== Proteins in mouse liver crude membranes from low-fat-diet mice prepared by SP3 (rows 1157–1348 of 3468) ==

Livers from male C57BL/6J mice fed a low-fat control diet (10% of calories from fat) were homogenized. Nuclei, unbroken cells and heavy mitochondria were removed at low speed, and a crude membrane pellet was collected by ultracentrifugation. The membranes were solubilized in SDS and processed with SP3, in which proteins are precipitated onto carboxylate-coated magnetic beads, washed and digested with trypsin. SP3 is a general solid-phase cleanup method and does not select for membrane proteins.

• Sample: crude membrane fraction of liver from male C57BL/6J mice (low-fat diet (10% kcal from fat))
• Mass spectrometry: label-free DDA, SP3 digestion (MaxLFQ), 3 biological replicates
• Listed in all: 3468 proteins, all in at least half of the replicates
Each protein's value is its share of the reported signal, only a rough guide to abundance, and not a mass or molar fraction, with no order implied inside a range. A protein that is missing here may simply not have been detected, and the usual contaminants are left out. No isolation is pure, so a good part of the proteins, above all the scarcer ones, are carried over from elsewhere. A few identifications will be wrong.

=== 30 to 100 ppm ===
• Abcb10, ATP-binding cassette sub-family B member 10, mitochondrial  annotated in: mitochondrion
• Abcb4, Phosphatidylcholine translocator ABCB4  annotated in: cell membrane and apical cell membrane
• Abcb6, ATP-binding cassette sub-family B member 6  annotated in: cell membrane and mitochondrion
• Abcg2, Broad substrate specificity ATP-binding cassette transporter ABCG2  annotated in: cell membrane and apical cell membrane
• Acacb, Acetyl-CoA carboxylase 2  annotated in: mitochondrion
• Acot2, Acyl-coenzyme A thioesterase 2, mitochondrial  annotated in: mitochondrion
• Actr1b, Beta-centractin  annotated in: cytoplasm and cytoskeleton
• Adi1, Acireductone dioxygenase  annotated in: cytoplasm and nucleus
• Aimp1, Aminoacyl tRNA synthase complex-interacting multifunctional protein 1  annotated in: nucleus and cytoplasm
• Apmap, Adipocyte plasma membrane-associated protein  annotated in: membrane
• Apob, Apolipoprotein B-100  annotated in: cytoplasm and secreted
• Apoh, Beta-2-glycoprotein 1  annotated in: secreted
• Apoo, MICOS complex subunit Mic26  annotated in: mitochondrion and endoplasmic reticulum
• Arf6, ADP-ribosylation factor 6  annotated in: cytoplasm and cytosol
• Arpc1a, Actin-related protein 2/3 complex subunit 1A  annotated in: cytoplasm and cytoskeleton
• As3mt, Arsenite methyltransferase  annotated in: cytoplasm and cytosol
• Asph, Aspartyl/asparaginyl beta-hydroxylase  annotated in: endoplasmic reticulum and sarcoplasmic reticulum membrane
• Atic, Bifunctional purine biosynthesis protein ATIC  annotated in: cytoplasm and cytosol
• Atl2, Atlastin-2  annotated in: endoplasmic reticulum
• Atp6v0d1, V-type proton ATPase subunit d 1  annotated in: membrane and lysosome
• Atp6v1a, V-type proton ATPase catalytic subunit A  annotated in: cytoplasm and cytosol
• Atp6v1b2, V-type proton ATPase subunit B, brain isoform  annotated in: apical cell membrane and melanosome
• Banf1, Barrier-to-autointegration factor  annotated in: nucleus and chromosome
• C4b, Complement C4-B  annotated in: secreted and cell surface
• Calm1, Calmodulin-1  annotated in: cytoplasm and cytoskeleton
• Calu, Calumenin  annotated in: endoplasmic reticulum and Golgi
• Cdh2, Cadherin-2  annotated in: cell membrane and sarcolemma
• Ceacam1, Cell adhesion molecule CEACAM1  annotated in: cell membrane and lateral cell membrane
• Cept1, Choline/ethanolaminephosphotransferase 1  annotated in: endoplasmic reticulum and nucleus
• Ces1e, Carboxylesterase 1E  annotated in: endoplasmic reticulum and microsome membrane
• Ckmt2, Creatine kinase S-type, mitochondrial  annotated in: mitochondrion
• Clpx, ATP-dependent clpX-like chaperone, mitochondrial  annotated in: mitochondrion
• Cluh, Clustered mitochondria protein homolog  annotated in: cytoplasm and cytoplasmic granule
• Cope, Coatomer subunit epsilon  annotated in: cytoplasm and Golgi
• Cops5, COP9 signalosome complex subunit 5  annotated in: cytoplasm and cytosol
• Coq3, Ubiquinone biosynthesis O-methyltransferase, mitochondrial  annotated in: mitochondrion
• Coro1b, Coronin-1B  annotated in: cytoplasm and cytoskeleton
• Cox7a1, Cytochrome c oxidase subunit 7A1, mitochondrial  annotated in: mitochondrion
• Cpne3, Copine-3  annotated in: nucleus and cytoplasm
• Csnk2a1, Casein kinase II subunit alpha  annotated in: nucleus
• Cyp20a1, Cytochrome P450 20A1  annotated in: membrane
• Cyp2b9, Cytochrome P450 2B9  annotated in: endoplasmic reticulum and microsome membrane
• Cyp51a1, Lanosterol 14-alpha demethylase  annotated in: endoplasmic reticulum and microsome membrane
• Cyp7b1, Cytochrome P450 7B1  annotated in: endoplasmic reticulum and microsome membrane
• Dap3, Small ribosomal subunit protein mS29  annotated in: mitochondrion
• Ddc, Aromatic-L-amino-acid decarboxylase
• Ddx39b, Spliceosome RNA helicase Ddx39b  annotated in: nucleus and cytoplasm
• Derl1, Derlin-1  annotated in: endoplasmic reticulum
• Des, Desmin  annotated in: cytoplasm and myofibril
• Dglucy, D-glutamate cyclase, mitochondrial  annotated in: mitochondrion
• Dhx9, ATP-dependent RNA helicase A  annotated in: nucleus and nucleoplasm
• Dnaja2, DnaJ homolog subfamily A member 2  annotated in: membrane
• Dnaja3, DnaJ homolog subfamily A member 3, mitochondrial  annotated in: mitochondrion and cytoplasm
• Dnajb11, DnaJ homolog subfamily B member 11  annotated in: endoplasmic reticulum
• Dnajc11, DnaJ homolog subfamily C member 11  annotated in: mitochondrion
• Dpp3, Dipeptidyl peptidase 3  annotated in: cytoplasm and cytosol
• Dusp3, Dual specificity protein phosphatase 3  annotated in: nucleus and cytoplasm
• Dync1h1, Cytoplasmic dynein 1 heavy chain 1  annotated in: cytoplasm and cytoskeleton
• Ece1, Endothelin-converting enzyme 1  annotated in: cell membrane
• Ehd3, EH domain-containing protein 3  annotated in: recycling endosome membrane and cell membrane
• Eif1, Eukaryotic translation initiation factor 1  annotated in: cytoplasm
• Eif3c, Eukaryotic translation initiation factor 3 subunit C  annotated in: cytoplasm
• Eif3e, Eukaryotic translation initiation factor 3 subunit E  annotated in: cytoplasm and nucleus
• Eif3g, Eukaryotic translation initiation factor 3 subunit G  annotated in: cytoplasm and nucleus
• Eif3l, Eukaryotic translation initiation factor 3 subunit L  annotated in: cytoplasm
• Eif4b, Eukaryotic translation initiation factor 4B
• Eloc, Elongin-C  annotated in: nucleus
• Epm2aip1, EPM2A-interacting protein 1  annotated in: endoplasmic reticulum
• Erap1, Endoplasmic reticulum aminopeptidase 1  annotated in: endoplasmic reticulum
• Erh, Enhancer of rudimentary homolog  annotated in: nucleus
• Etf1, Eukaryotic peptide chain release factor subunit 1  annotated in: cytoplasm
• Fis1, Mitochondrial fission 1 protein  annotated in: mitochondrion and peroxisome
• Fkbp1a, Peptidyl-prolyl cis-trans isomerase FKBP1A  annotated in: cytoplasm and cytosol
• Fkbp2, Peptidyl-prolyl cis-trans isomerase FKBP2  annotated in: endoplasmic reticulum
• Fkbp3, Peptidyl-prolyl cis-trans isomerase FKBP3  annotated in: nucleus
• Fkbp4, Peptidyl-prolyl cis-trans isomerase FKBP4  annotated in: cytoplasm and cytosol
• Fn1, Fibronectin  annotated in: secreted and extracellular space
• Ftl1, Ferritin light chain 1  annotated in: cytoplasm and cytoplasmic vesicle
• G3bp1, Ras GTPase-activating protein-binding protein 1  annotated in: cytoplasm and cytosol
• Gck, Hexokinase-4  annotated in: cytoplasm and nucleus
• Gcsh, Glycine cleavage system H protein, mitochondrial  annotated in: mitochondrion
• Glrx, Glutaredoxin-1  annotated in: cytoplasm
• Gne, Bifunctional UDP-N-acetylglucosamine 2-epimerase/N-acetylmannosamine kinase  annotated in: cytoplasm and cytosol
• Gnpnat1, Glucosamine 6-phosphate N-acetyltransferase  annotated in: Golgi and endosome membrane
• Gpam, Glycerol-3-phosphate acyltransferase 1, mitochondrial  annotated in: mitochondrion
• Gstm6, Glutathione S-transferase Mu 6  annotated in: cytoplasm
• Gstm7, Glutathione S-transferase Mu 7  annotated in: cytoplasm
• Gusb, Beta-glucuronidase  annotated in: lysosome and endoplasmic reticulum
• H1-5, Histone H1.5  annotated in: nucleus and chromosome
• H2-Q10, H-2 class I histocompatibility antigen, Q10 alpha chain  annotated in: membrane
• Hao1, 2-Hydroxyacid oxidase 1  annotated in: peroxisome
• Hdhd2, Haloacid dehalogenase-like hydrolase domain-containing protein 2
• Hmga1, High mobility group protein HMG-I/HMG-Y  annotated in: nucleus and chromosome
• Hrg, Histidine-rich glycoprotein  annotated in: secreted
• Hsdl2, Hydroxysteroid dehydrogenase-like protein 2  annotated in: peroxisome and mitochondrion
• Hspa1b, Heat shock 70 kDa protein 1B  annotated in: cytoplasm and cytoskeleton
• Iars1, Isoleucine--tRNA ligase, cytoplasmic  annotated in: cytoplasm and cytosol
• Iars2, Isoleucine--tRNA ligase, mitochondrial  annotated in: mitochondrion
• Ifi35, Interferon-induced 35 kDa protein homolog  annotated in: cytoplasm and nucleus
• Irgm1, Immunity-related GTPase family M protein 1  annotated in: Golgi and cell membrane
• Jchain, Immunoglobulin J chain  annotated in: secreted
• Kpnb1, Importin subunit beta-1  annotated in: cytoplasm and nucleus
• Kras, GTPase KRas  annotated in: cell membrane and endomembrane system
• L2hgdh, L-2-hydroxyglutarate dehydrogenase, mitochondrial  annotated in: mitochondrion
• Lasp1, LIM and SH3 domain protein 1  annotated in: cytoplasm and cell cortex
• Lmnb1, Lamin-B1  annotated in: nucleus
• Lonp2, Lon protease homolog 2, peroxisomal  annotated in: peroxisome
• M6pr, Cation-dependent mannose-6-phosphate receptor  annotated in: lysosome
• Mars1, Methionine--tRNA ligase, cytoplasmic  annotated in: cytoplasm and cytosol
• Mavs, Mitochondrial antiviral-signaling protein  annotated in: mitochondrion and peroxisome
• Mecr, Enoyl-[acyl-carrier-protein] reductase, mitochondrial  annotated in: mitochondrion
• Mlycd, Malonyl-CoA decarboxylase, mitochondrial  annotated in: cytoplasm and mitochondrion
• Mri1, Methylthioribose-1-phosphate isomerase  annotated in: cytoplasm and nucleus
• Mtpn, Myotrophin  annotated in: cytoplasm and nucleus
• Myh10, Myosin-10  annotated in: cell projection and lamellipodium
• Myh4, Myosin-4  annotated in: cytoplasm and myofibril
• Myo1c, Unconventional myosin-Ic  annotated in: cytoplasm and nucleus
• Naga, Alpha-N-acetylgalactosaminidase  annotated in: lysosome
• Nap1l1, Nucleosome assembly protein 1-like 1  annotated in: nucleus and cytoplasm
• Nars1, Asparagine--tRNA ligase, cytoplasmic  annotated in: cytoplasm
• Naxd, ATP-dependent (S)-NAD(P)H-hydrate dehydratase  annotated in: mitochondrion
• Nceh1, Neutral cholesterol ester hydrolase 1  annotated in: cell membrane and microsome
• Ncln, BOS complex subunit NCLN  annotated in: endoplasmic reticulum
• Nono, Non-POU domain-containing octamer-binding protein  annotated in: nucleus and nucleolus
• Npc2, NPC intracellular cholesterol transporter 2  annotated in: secreted and endoplasmic reticulum
• Nsdhl, Sterol-4-alpha-carboxylate 3-dehydrogenase, decarboxylating  annotated in: endoplasmic reticulum and lipid droplet
• Ociad2, OCIA domain-containing protein 2  annotated in: endosome and mitochondrion
• Ola1, Obg-like ATPase 1  annotated in: cytoplasm and nucleus
• Oxsm, 3-oxoacyl-[acyl-carrier-protein] synthase, mitochondrial  annotated in: mitochondrion
• Pacsin2, Protein kinase C and casein kinase substrate in neurons protein 2  annotated in: cytoplasm and cytoskeleton
• Pdcd6, Programmed cell death protein 6  annotated in: endoplasmic reticulum and cytoplasmic vesicle
• Pdhx, Pyruvate dehydrogenase protein X component, mitochondrial  annotated in: mitochondrion
• Pgrmc2, Membrane-associated progesterone receptor component 2  annotated in: membrane and nucleus
• Pigr, Polymeric immunoglobulin receptor  annotated in: cell membrane and secreted
• Pitpna, Phosphatidylinositol transfer protein alpha isoform  annotated in: cytoplasm and nucleus
• Plpbp, Pyridoxal phosphate homeostasis protein
• Pmm2, Phosphomannomutase 2  annotated in: cytoplasm
• Ppif, Peptidyl-prolyl cis-trans isomerase F, mitochondrial  annotated in: mitochondrion
• Ppp1r7, Protein phosphatase 1 regulatory subunit 7  annotated in: nucleus
• Preb, Guanine nucleotide-exchange factor SEC12  annotated in: endoplasmic reticulum and nucleus
• Prpf19, Pre-mRNA-processing factor 19  annotated in: nucleus and nucleoplasm
• Prrc1, Protein PRRC1  annotated in: Golgi and cytoplasm
• Psmb9, Proteasome subunit beta type-9  annotated in: cytoplasm and nucleus
• Psmd5, 26S proteasome non-ATPase regulatory subunit 5
• Pxmp2, Peroxisomal membrane protein 2  annotated in: peroxisome
• Pycr3, Pyrroline-5-carboxylate reductase 3  annotated in: cytoplasm
• Qars1, Glutamine--tRNA ligase  annotated in: cytoplasm and cytosol
• Rbp1, Retinol-binding protein 1  annotated in: cytoplasm and lipid droplet
• Rbp4, Retinol-binding protein 4  annotated in: secreted
• Rtn4, Reticulon-4  annotated in: endoplasmic reticulum and cell membrane
• Scly, Selenocysteine lyase  annotated in: cytoplasm and cytosol
• Sdhd, Succinate dehydrogenase [ubiquinone] cytochrome b small subunit, mitochondrial  annotated in: mitochondrion
• Sec63, Translocation protein SEC63 homolog  annotated in: endoplasmic reticulum
• Serpina1d, Alpha-1-antitrypsin 1-4  annotated in: secreted
• Serpinb6, Serpin B6  annotated in: cytoplasm
• Serpinc1, Antithrombin-III  annotated in: secreted and extracellular space
• Sfxn2, Sideroflexin-2  annotated in: mitochondrion
• Sfxn5, Sideroflexin-5  annotated in: mitochondrion
• Sh3bgrl, Adapter Sh3bgrl  annotated in: cytoplasm and cytosol
• Slc25a21, Mitochondrial 2-oxodicarboxylate carrier  annotated in: mitochondrion
• Slc35a3, UDP-N-acetylglucosamine transporter  annotated in: Golgi
• Snrpd3, Small nuclear ribonucleoprotein Sm D3  annotated in: cytoplasm and cytosol
• Snrpe, Small nuclear ribonucleoprotein E  annotated in: cytoplasm and cytosol
• Snx2, Sorting nexin-2  annotated in: early endosome membrane and cell projection
• Snx3, Sorting nexin-3  annotated in: early endosome and cytoplasmic vesicle
• Soat2, Sterol O-acyltransferase 2  annotated in: endoplasmic reticulum
• Spcs3, Signal peptidase complex subunit 3  annotated in: endoplasmic reticulum
• Sqor, Sulfide:quinone oxidoreductase, mitochondrial  annotated in: mitochondrion
• Srprb, Signal recognition particle receptor subunit beta  annotated in: endoplasmic reticulum
• Srsf1, Serine/arginine-rich splicing factor 1  annotated in: cytoplasm and nucleus
• Sts, Steryl-sulfatase  annotated in: microsome membrane and endoplasmic reticulum
• Stt3b, Dolichyl-diphosphooligosaccharide--protein glycosyltransferase subunit STT3B  annotated in: endoplasmic reticulum
• Sumo2, Small ubiquitin-related modifier 2  annotated in: nucleus and pml body
• Tagln2, Transgelin-2
• Tardbp, TAR DNA-binding protein 43  annotated in: nucleus and cytoplasm
• Timm13, Mitochondrial import inner membrane translocase subunit Tim13  annotated in: mitochondrion
• Timm50, Mitochondrial import inner membrane translocase subunit TIM50  annotated in: mitochondrion
• Timm8a1, Mitochondrial import inner membrane translocase subunit Tim8 A  annotated in: mitochondrion
• Tln1, Talin-1  annotated in: cell projection and ruffle membrane
• Tm7sf2, Delta(14)-sterol reductase TM7SF2  annotated in: endoplasmic reticulum and microsome membrane
• Tmco1, Calcium load-activated calcium channel  annotated in: endoplasmic reticulum and Golgi
• Tmem135, Transmembrane protein 135  annotated in: mitochondrion and peroxisome
• Tmem33, Transmembrane protein 33  annotated in: endoplasmic reticulum and melanosome
• Tomm40, Mitochondrial import receptor subunit TOM40 homolog  annotated in: mitochondrion
• Tpm2, Tropomyosin beta chain  annotated in: cytoplasm and cytoskeleton
• Twf1, Twinfilin-1  annotated in: cytoplasm and cytoskeleton
• Txnrd1, Thioredoxin reductase 1, cytoplasmic  annotated in: cytoplasm
• Ube2v1, Ubiquitin-conjugating enzyme E2 variant 1  annotated in: nucleus
• Ufc1, Ubiquitin-fold modifier-conjugating enzyme 1
• Ufm1, Ubiquitin-fold modifier 1  annotated in: nucleus and cytoplasm
• Urod, Uroporphyrinogen decarboxylase  annotated in: cytoplasm and cytosol
• Usp5, Ubiquitin carboxyl-terminal hydrolase 5  annotated in: cytoplasm and stress granule